EGF – Pro-epidermal growth factor in Sus scrofa [Q00968]

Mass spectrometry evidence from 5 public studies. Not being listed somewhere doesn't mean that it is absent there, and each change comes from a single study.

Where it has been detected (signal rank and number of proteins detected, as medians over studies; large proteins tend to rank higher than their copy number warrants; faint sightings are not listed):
pancreas | no. 3700 of 6900 (1 study)

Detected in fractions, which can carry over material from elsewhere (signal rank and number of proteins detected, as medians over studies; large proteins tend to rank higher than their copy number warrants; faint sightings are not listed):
seminal plasma, extracellular vesicles | no. 250 of 1700 (3 studies, 140 to 400)
gastric parietal cells, tubulovesicles | no. 720 of 2400 (1 study)